**Caenorhabditis elegans mrpl-10 – Mitochondrial Ribosomal Protein, Large [Q21083]**

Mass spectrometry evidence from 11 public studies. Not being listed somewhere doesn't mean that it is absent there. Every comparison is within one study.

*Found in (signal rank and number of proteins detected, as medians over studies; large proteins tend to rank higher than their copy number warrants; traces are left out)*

- gonad	no. 1400 of 2500 (1 study)
- whole body	no. 2300 of 5100 (3 studies, 2200 to 2400)
- whole animal	no. 2400 of 5000 (3 studies, 1400 to 2700)
- whole organism	no. 2800 of 4900 (2 studies, 2600 to 3000)
- young adult	no. 2900 of 5200 (2 studies, 2700 to 3000)

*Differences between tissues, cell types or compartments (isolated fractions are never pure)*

- gonad vs intestine, single-worm tissue [Caenorhabditis elegans]: 5.1x higher (n=6)